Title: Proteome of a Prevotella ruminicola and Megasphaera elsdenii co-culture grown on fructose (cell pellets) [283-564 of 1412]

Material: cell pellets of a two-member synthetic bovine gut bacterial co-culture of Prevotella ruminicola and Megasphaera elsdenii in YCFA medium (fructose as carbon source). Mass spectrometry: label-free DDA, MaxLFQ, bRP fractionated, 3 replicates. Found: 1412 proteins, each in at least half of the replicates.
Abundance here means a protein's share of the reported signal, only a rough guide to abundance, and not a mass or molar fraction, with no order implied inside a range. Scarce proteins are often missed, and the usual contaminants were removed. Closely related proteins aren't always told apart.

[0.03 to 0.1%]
id	name	organism
AVO73480.1	translational GTPase TypA	Megasphaera elsdenii
AVO73495.1	hydrogenase	Megasphaera elsdenii
AVO73506.1	ferrous iron transport protein A	Megasphaera elsdenii
AVO73509.1	hypothetical protein C6362_00250	Megasphaera elsdenii
AVO73518.1	molecular chaperone DnaJ	Megasphaera elsdenii
AVO73525.1	carbohydrate kinase	Megasphaera elsdenii
AVO73563.1	30S ribosome-binding factor RbfA	Megasphaera elsdenii
AVO73567.1	transcription termination/antitermination protein NusA	Megasphaera elsdenii
AVO73568.1	ribosome maturation factor RimP	Megasphaera elsdenii
AVO73588.1	23S rRNA (guanosine(2251)-2'-O)-methyltransferase RlmB	Megasphaera elsdenii
AVO73602.1	type III-A CRISPR-associated RAMP protein Csm3	Megasphaera elsdenii
AVO73621.1	alpha-hydroxy-acid oxidizing enzyme	Megasphaera elsdenii
AVO73710.1	nitroreductase family protein	Megasphaera elsdenii
AVO73725.1	phosphoenolpyruvate synthase	Megasphaera elsdenii
AVO73728.1	CoA transferase subunit A	Megasphaera elsdenii
AVO73737.1	redox-regulated ATPase YchF	Megasphaera elsdenii
AVO73764.1	3-oxoacyl-[acyl-carrier-protein] reductase	Megasphaera elsdenii
AVO73786.1	3-hydroxyacyl-[acyl-carrier-protein] dehydratase FabZ	Megasphaera elsdenii
AVO73789.1	argininosuccinate synthase	Megasphaera elsdenii
AVO73804.1	hypothetical protein C6362_01915	Megasphaera elsdenii
AVO73826.1	hypoxanthine phosphoribosyltransferase	Megasphaera elsdenii
AVO73829.1	RNA-binding protein S1	Megasphaera elsdenii
AVO73835.1	Lrp/AsnC family transcriptional regulator	Megasphaera elsdenii
AVO73844.1	CTP synthase	Megasphaera elsdenii
AVO73845.1	arginine--tRNA ligase	Megasphaera elsdenii
AVO73852.1	polyamine aminopropyltransferase	Megasphaera elsdenii
AVO73854.1	universal stress protein	Megasphaera elsdenii
AVO73863.1	thiamine-binding protein	Megasphaera elsdenii
AVO73868.1	hypothetical protein C6362_02285	Megasphaera elsdenii
AVO73883.1	UDP-glucose 4-epimerase GalE	Megasphaera elsdenii
AVO73884.1	glucose-6-phosphate isomerase	Megasphaera elsdenii
AVO73925.1	D-alanyl-D-alanine carboxypeptidase	Megasphaera elsdenii
AVO73946.1	desulfoferrodoxin	Megasphaera elsdenii
AVO73949.1	ribose-phosphate pyrophosphokinase	Megasphaera elsdenii
AVO73959.1	shikimate kinase	Megasphaera elsdenii
AVO74002.1	thiazole synthase	Megasphaera elsdenii
AVO74011.1	PTS glucose transporter subunit IIA	Megasphaera elsdenii
AVO74014.1	glycerol dehydrogenase	Megasphaera elsdenii
AVO74021.1	acyl carrier protein	Megasphaera elsdenii
AVO74031.1	serine dehydratase subunit alpha family protein	Megasphaera elsdenii
AVO74050.1	hypothetical protein C6362_03295	Megasphaera elsdenii
AVO74061.1	methionine--tRNA ligase	Megasphaera elsdenii
AVO74069.1	pyridoxamine kinase	Megasphaera elsdenii
AVO74078.1	transcription termination/antitermination protein NusG	Megasphaera elsdenii
AVO74091.1	aminopeptidase	Megasphaera elsdenii
AVO74114.1	hydrogenase expression/formation protein HypE	Megasphaera elsdenii
AVO74116.1	HypC/HybG/HupF family hydrogenase formation chaperone	Megasphaera elsdenii
AVO74121.1	iron-only hydrogenase system regulator	Megasphaera elsdenii
AVO74130.1	cobalt chelatase	Megasphaera elsdenii
AVO74131.1	ferritin	Megasphaera elsdenii
AVO74142.1	YbaB/EbfC family nucleoid-associated protein	Megasphaera elsdenii
AVO74156.1	NAD-dependent isocitrate dehydrogenase	Megasphaera elsdenii
AVO74171.1	protein jag	Megasphaera elsdenii
AVO74175.1	D-alanyl-D-alanine carboxypeptidase	Megasphaera elsdenii
AVO74178.1	1-phosphofructokinase	Megasphaera elsdenii
AVO74182.1	basic amino acid ABC transporter substrate-binding protein	Megasphaera elsdenii
AVO74222.1	molecular chaperone Hsp90	Megasphaera elsdenii
AVO74225.1	oligopeptide transporter, OPT family	Megasphaera elsdenii
AVO74226.1	beta-Ala-His dipeptidase	Megasphaera elsdenii
AVO74230.1	xanthine phosphoribosyltransferase	Megasphaera elsdenii
AVO74231.1	phosphoribosylformylglycinamidine synthase	Megasphaera elsdenii
AVO74233.1	single-stranded DNA-binding protein	Megasphaera elsdenii
AVO74238.1	D-cysteine desulfhydrase family protein	Megasphaera elsdenii
AVO74298.1	cysteine synthase A	Megasphaera elsdenii
AVO74307.1	MBL fold metallo-hydrolase	Megasphaera elsdenii
AVO74318.1	carbon starvation protein A	Megasphaera elsdenii
AVO74338.1	adenylosuccinate lyase	Megasphaera elsdenii
AVO74377.1	diguanylate cyclase	Megasphaera elsdenii
AVO74379.1	bifunctional hydroxymethylpyrimidine kinase/phosphomethylpyrimidine kinase	Megasphaera elsdenii
AVO74380.1	hypothetical protein C6362_05210	Megasphaera elsdenii
AVO74381.1	RNase J family beta-CASP ribonuclease	Megasphaera elsdenii
AVO74414.1	50S ribosomal protein L7ae-like protein	Megasphaera elsdenii
AVO74427.1	50S ribosomal protein L22	Megasphaera elsdenii
AVO74428.1	30S ribosomal protein S3	Megasphaera elsdenii
AVO74429.1	50S ribosomal protein L16	Megasphaera elsdenii
AVO74443.1	adenylate kinase	Megasphaera elsdenii
AVO74444.1	type I methionyl aminopeptidase	Megasphaera elsdenii
AVO74447.1	50S ribosomal protein L36	Megasphaera elsdenii
AVO74457.1	polysaccharide export protein	Megasphaera elsdenii
AVO74488.1	aspartate carbamoyltransferase catalytic subunit	Megasphaera elsdenii
AVO74490.1	carbamoyl-phosphate synthase small subunit	Megasphaera elsdenii
AVO74491.1	carbamoyl-phosphate synthase large subunit	Megasphaera elsdenii
AVO74516.1	PTS sugar transporter subunit IIA	Megasphaera elsdenii
AVO74522.1	Rrf2 family transcriptional regulator	Megasphaera elsdenii
AVO74545.1	serine--tRNA ligase	Megasphaera elsdenii
AVO74547.1	UDP-N-acetylglucosamine 1-carboxyvinyltransferase	Megasphaera elsdenii
AVO74558.1	DNA-binding protein	Megasphaera elsdenii
AVO74564.1	toxic anion resistance protein	Megasphaera elsdenii
AVO74573.1	recombinase RecA	Megasphaera elsdenii
AVO74593.1	ACT domain-containing protein	Megasphaera elsdenii
AVO74597.1	valine--tRNA ligase	Megasphaera elsdenii
AVO74604.1	amino acid-binding protein	Megasphaera elsdenii
AVO74638.1	transcription antitermination factor NusB	Megasphaera elsdenii
AVO74646.1	arginine repressor	Megasphaera elsdenii
AVO74649.1	aspartate-semialdehyde dehydrogenase	Megasphaera elsdenii
AVO74650.1	4-hydroxy-tetrahydrodipicolinate synthase	Megasphaera elsdenii
AVO74660.1	translation initiation factor IF-3	Megasphaera elsdenii
AVO74662.1	50S ribosomal protein L20	Megasphaera elsdenii
AVO74664.1	pyridoxal phosphate-dependent aminotransferase	Megasphaera elsdenii
AVO74668.1	phosphoribosylaminoimidazolecarboxamide formyltransferase	Megasphaera elsdenii
AVO74674.1	16S rRNA processing protein RimM	Megasphaera elsdenii
AVO74756.1	acetolactate synthase large subunit	Megasphaera elsdenii
AVO74760.1	NADPH-dependent 7-cyano-7-deazaguanine reductase QueF	Megasphaera elsdenii
AVO74768.1	DNA-binding response regulator	Megasphaera elsdenii
AVO74773.1	purine-nucleoside phosphorylase	Megasphaera elsdenii
AVO74790.1	D-alanine--D-alanine ligase	Megasphaera elsdenii
AVO74803.1	phenylalanine--tRNA ligase subunit alpha	Megasphaera elsdenii
AVO74813.1	alanine--tRNA ligase	Megasphaera elsdenii
AVO74814.1	IreB family regulatory phosphoprotein	Megasphaera elsdenii
AVO74837.1	S-layer homology domain-containing protein	Megasphaera elsdenii
AVO74874.1	diaminopimelate decarboxylase	Megasphaera elsdenii
AVO74876.1	transcription repressor NadR	Megasphaera elsdenii
AVO74894.1	transcriptional repressor	Megasphaera elsdenii
AVO74911.1	uracil phosphoribosyltransferase	Megasphaera elsdenii
AVO74916.1	50S ribosomal protein L13	Megasphaera elsdenii
AVO74926.1	NAD-dependent protein deacylase	Megasphaera elsdenii
AVO74929.1	isoleucine--tRNA ligase	Megasphaera elsdenii
AVO74940.1	NADP-dependent malic enzyme	Megasphaera elsdenii
AVO74941.1	glycerophosphodiester phosphodiesterase	Megasphaera elsdenii
AVO74953.1	DUF3298 domain-containing protein	Megasphaera elsdenii
AVO74963.1	SUF system NifU family Fe-S cluster assembly protein	Megasphaera elsdenii
AVO74966.1	leucine--tRNA ligase	Megasphaera elsdenii
AVO74976.1	signal recognition particle-docking protein FtsY	Megasphaera elsdenii
AVO74981.1	efflux RND transporter periplasmic adaptor subunit	Megasphaera elsdenii
AVO75026.1	glutamate-5-semialdehyde dehydrogenase	Megasphaera elsdenii
AVO75028.1	HD domain-containing protein	Megasphaera elsdenii
AVO75053.1	MBL fold metallo-hydrolase	Megasphaera elsdenii
AVO75058.1	aspartate--tRNA ligase	Megasphaera elsdenii
AVO75062.1	dihydrolipoamide dehydrogenase	Megasphaera elsdenii
AVO75063.1	30S ribosomal protein S15	Megasphaera elsdenii
AVO75094.1	ATP-dependent chaperone ClpB	Megasphaera elsdenii
AVO75099.1	type I-C CRISPR-associated protein Cas7/Csd2	Megasphaera elsdenii
AVO75116.1	glucose-1-phosphate adenylyltransferase	Megasphaera elsdenii
AVO75183.1	ACT domain-containing protein	Megasphaera elsdenii
AVO75193.1	F0F1 ATP synthase subunit alpha	Megasphaera elsdenii
AVO75199.1	hypothetical protein C6362_09745	Megasphaera elsdenii
AVO75220.1	amino acid ABC transporter ATP-binding protein	Megasphaera elsdenii
AVO75221.1	glutamate-1-semialdehyde-2,1-aminomutase	Megasphaera elsdenii
AVO75233.1	dihydroorotate dehydrogenase	Megasphaera elsdenii
AVO75241.1	RNA polymerase sigma factor RpoD	Megasphaera elsdenii
AVO75304.1	F420-0:Gamma-glutamyl ligase	Megasphaera elsdenii
AVO75305.1	XTP/dITP diphosphatase	Megasphaera elsdenii
AVO75320.1	bifunctional phosphopantothenoylcysteine decarboxylase/phosphopantothenate--cysteine ligase CoaBC	Megasphaera elsdenii
AVO75326.1	16S rRNA (cytosine(967)-C(5))-methyltransferase RsmB	Megasphaera elsdenii
AVO75345.1	Hsp33 family molecular chaperone HslO	Megasphaera elsdenii
AVO75351.1	peptidase M48	Megasphaera elsdenii
AVO75424.1	nitroreductase	Megasphaera elsdenii
AVO75425.1	hypothetical protein C6362_10990	Megasphaera elsdenii
AVO75433.1	VWA domain-containing protein	Megasphaera elsdenii
AVO75439.1	phosphoribosylformylglycinamidine cyclo-ligase	Megasphaera elsdenii
AVO75441.1	5-(carboxyamino)imidazole ribonucleotide mutase	Megasphaera elsdenii
AVO75467.1	phosphomethylpyrimidine synthase ThiC	Megasphaera elsdenii
AVO75469.1	phosphoribosylaminoimidazolesuccinocarboxamide synthase	Megasphaera elsdenii
AVO75479.1	threonine synthase	Megasphaera elsdenii
AVO75487.1	Asp-tRNA(Asn)/Glu-tRNA(Gln) amidotransferase subunit GatB	Megasphaera elsdenii
AVO75489.1	Asp-tRNA(Asn)/Glu-tRNA(Gln) amidotransferase subunit GatC	Megasphaera elsdenii
AVO75531.1	ATP-dependent protease subunit HslV	Megasphaera elsdenii
axeA1	Acetylxylan esterase	Xylanibacter ruminicola
CCC72580.1	serine transporter	Megasphaera elsdenii
CS2D02G322900.1		
CS3B02G186000.1.cds1		
CS5D02G425100.1.cds1		
WP_013063032.1	acyl-CoA carboxylase subunit beta	Prevotella ruminicola
WP_013063036.1	alpha-L-arabinofuranosidase	Prevotella ruminicola
WP_013063072.1	30S ribosomal protein S17	
WP_013063088.1	ribosome-associated translation inhibitor RaiA	
WP_013063112.1	methylmalonyl-CoA mutase	Prevotella ruminicola
WP_013063167.1	OmpH family outer membrane protein	
WP_013063203.1	elongation factor G	
WP_013063216.1	30S ribosomal protein S11	
WP_013063221.1	aminopeptidase P family protein	Prevotella ruminicola
WP_013063227.1	ribose-phosphate pyrophosphokinase	
WP_013063286.1	50S ribosomal protein L7/L12	
WP_013063360.1	50S ribosomal protein L13	
WP_013063423.1	glycoside hydrolase family 97 protein	Prevotella ruminicola
WP_013063478.1	ROK family protein	Prevotella ruminicola
WP_013063500.1	DUF4254 domain-containing protein	
WP_013063508.1	oxaloacetate decarboxylase	Prevotella ruminicola
WP_013063513.1	30S ribosomal protein S15	
WP_013063522.1	DUF4960 domain-containing protein	
WP_013063529.1	DUF1015 domain-containing protein	Prevotella ruminicola
WP_013063532.1	30S ribosomal protein S14	
WP_013063542.1	fumarate reductase/succinate dehydrogenase flavoprotein subunit	Prevotella ruminicola
WP_013063558.1	30S ribosomal protein S9	
WP_013063574.1	30S ribosomal protein S6	
WP_013063597.1	50S ribosomal protein L21	
WP_013063623.1	acyl-ACP--UDP-N-acetylglucosamine O-acyltransferase	
WP_013063631.1	30S ribosomal protein S1	
WP_013063640.1	pyruvate, phosphate dikinase	Prevotella ruminicola
WP_013063705.1	response regulator transcription factor	
WP_013063820.1	DNA-directed RNA polymerase subunit omega	
WP_013063842.1	response regulator transcription factor	
WP_013063855.1	acyl-CoA dehydrogenase	Prevotella ruminicola
WP_013063890.1	adenylate kinase	
WP_013063962.1	single-stranded DNA-binding protein	
WP_013063989.1	aminopeptidase	
WP_013064031.1	lipoprotein	
WP_013064074.1	AhpC/TSA family protein	
WP_013064086.1	pseudouridine synthase	
WP_013064089.1	winged helix-turn-helix domain-containing protein	Prevotella ruminicola
WP_013064140.1	ACP S-malonyltransferase	
WP_013064185.1	50S ribosomal protein L35	
WP_013064196.1	ribosome recycling factor	
WP_013064223.1	TonB-dependent receptor	Prevotella ruminicola
WP_013064235.1	orotate phosphoribosyltransferase	
WP_013064246.1	50S ribosomal protein L3	
WP_013064248.1	HIT family protein	
WP_013064295.1	STAS domain-containing protein	
WP_013064302.1	biopolymer transporter ExbD	
WP_013064323.1	cysteine synthase A	
WP_013064333.1	thiazole biosynthesis protein ThiJ	Prevotella ruminicola
WP_013064364.1	hypothetical protein	
WP_013064392.1	MBL fold metallo-hydrolase	Prevotella ruminicola
WP_013064423.1	purine-nucleoside phosphorylase	Prevotella ruminicola
WP_013064453.1	elongation factor P	
WP_013064475.1	flavodoxin FldA	
WP_013064502.1	NAD(P)H nitroreductase	
WP_013064508.1	NADP-specific glutamate dehydrogenase	Prevotella ruminicola
WP_013064518.1	HU family DNA-binding protein	
WP_013064524.1	3-oxoacyl-[acyl-carrier-protein] reductase	Prevotella ruminicola
WP_013064571.1	hypothetical protein	Prevotella ruminicola
WP_013064684.1	NADH peroxidase	
WP_013064691.1	nitroreductase	
WP_013064696.1	TonB-dependent receptor	Prevotella ruminicola
WP_013064713.1	diaminopimelate dehydrogenase	
WP_013064747.1	30S ribosomal protein S4	
WP_013064754.1	DUF4980 domain-containing protein	Prevotella ruminicola
WP_013064765.1	30S ribosomal protein S18	
WP_013064787.1	beta-ketoacyl-ACP synthase II	Prevotella ruminicola
WP_013064789.1	OmpH family outer membrane protein	Prevotella ruminicola
WP_013064805.1	transcription termination/antitermination factor NusG	
WP_013064908.1	50S ribosomal protein L2	
WP_013064940.1	inositol-3-phosphate synthase	Prevotella ruminicola
WP_013064982.1	pyruvate kinase	Prevotella ruminicola
WP_013064994.1	DNA polymerase III subunit beta	
WP_013065033.1	galactose mutarotase	
WP_013065198.1	hypothetical protein	Prevotella ruminicola
WP_013065210.1	30S ribosomal protein S13	
WP_013065223.1	electron transfer flavoprotein subunit alpha/FixB family protein	Prevotella ruminicola
WP_013065229.1	DUF4494 domain-containing protein	Prevotella ruminicola
WP_013065257.1	phosphoglycerate kinase	
WP_013065271.1	nucleotide exchange factor GrpE	Prevotella ruminicola
WP_013065343.1	peptidylprolyl isomerase	
WP_013065435.1	MotA/TolQ/ExbB proton channel family protein	Prevotella ruminicola
WP_013065472.1	50S ribosomal protein L23	
WP_013065476.1	30S ribosomal protein S19	
WP_013065523.1	30S ribosomal protein S2	
WP_013065548.1	methylmalonyl-CoA mutase small subunit	Prevotella ruminicola
WP_013065615.1	hypothetical protein	Prevotella ruminicola
WP_013065631.1	tellurium resistance protein	Prevotella ruminicola
WP_013065636.1	50S ribosomal protein L17	
WP_013065641.1	nucleotidyltransferase	
WP_013065663.1	superoxide dismutase	Prevotella ruminicola
WP_013065674.1	DegT/DnrJ/EryC1/StrS family aminotransferase	Prevotella ruminicola
WP_013065707.1	2,3-bisphosphoglycerate-independent phosphoglycerate mutase	Prevotella ruminicola
WP_013065728.1	50S ribosomal protein L1	
WP_014015659.1	NADH:flavin oxidoreductase	Megasphaera elsdenii
WP_014015875.1	outer membrane protein assembly factor	Megasphaera elsdenii
WP_014016113.1	HAD family hydrolase	Megasphaera elsdenii
WP_014016352.1	YlxR family protein	Megasphaera elsdenii
WP_014016428.1	aminotransferase class I/II-fold pyridoxal phosphate-dependent enzyme	Megasphaera elsdenii
WP_014016597.1	NADH:flavin oxidoreductase	Megasphaera elsdenii
WP_028902366.1	30S ribosomal protein S5	
WP_028907131.1	4Fe-4S dicluster domain-containing protein	
WP_028907532.1	hypothetical protein	
WP_033149489.1	50S ribosomal protein L18	
WP_033150862.1	bifunctional 4-hydroxy-2-oxoglutarate aldolase/2-dehydro-3-deoxy-phosphogluconate aldolase	
WP_033150869.1	glutamine-hydrolyzing carbamoyl-phosphate synthase small subunit	
WP_033150890.1	cytidine deaminase	
WP_041385547.1	transketolase	Prevotella ruminicola
WP_041385963.1	DUF349 domain-containing protein	Prevotella ruminicola
WP_041386000.1	FprA family A-type flavoprotein	Prevotella ruminicola
WP_041386011.1	M42 family metallopeptidase	Prevotella ruminicola
WP_041386329.1	RagB/SusD family nutrient uptake outer membrane protein	Prevotella ruminicola
WP_041386844.1	insulinase family protein	Prevotella ruminicola
WP_074683752.1	hypothetical protein	
WP_080517151.1	peptidylprolyl isomerase	
WP_080517211.1	DUF5115 domain-containing protein	Prevotella ruminicola
WP_143040062.1	SusC/RagA family TonB-linked outer membrane protein	Prevotella ruminicola
WP_143040106.1	hypothetical protein	Prevotella ruminicola
WP_143040149.1	hypothetical protein	Prevotella ruminicola
WP_148214887.1	hypothetical protein	Prevotella ruminicola